**Citrobacter rodentium Outer membrane protein A (ompA)**

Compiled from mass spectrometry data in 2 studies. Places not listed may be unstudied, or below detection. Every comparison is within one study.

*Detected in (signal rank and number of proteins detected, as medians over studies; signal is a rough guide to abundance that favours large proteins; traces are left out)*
- colon epithelium (Mus musculus with Citrobacter rodentium) [rank 930 of 6300 (1 study)]

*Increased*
- wild-type C. rodentium-attached cells (6 dpi) vs uninfected [EpCAM+ colonic epithelial cells sorted from distal colon of C57BL/6 mice]: 21× (n=3)
- CRM12 C. rodentium-attached cells (6 dpi) vs uninfected [EpCAM+ colonic epithelial cells sorted from distal colon of C57BL/6 mice]: 6.1× (n=3)
- C. rodentium-attached vs non-attached cells, wild-type infection at 6 dpi [EpCAM+ colonic epithelial cells sorted from distal colon of C57BL/6 mice]: 10× (n=3)
- C. rodentium-attached vs non-attached cells, CRM12 infection at 6 dpi [EpCAM+ colonic epithelial cells sorted from distal colon of C57BL/6 mice]: 4.1× (n=3)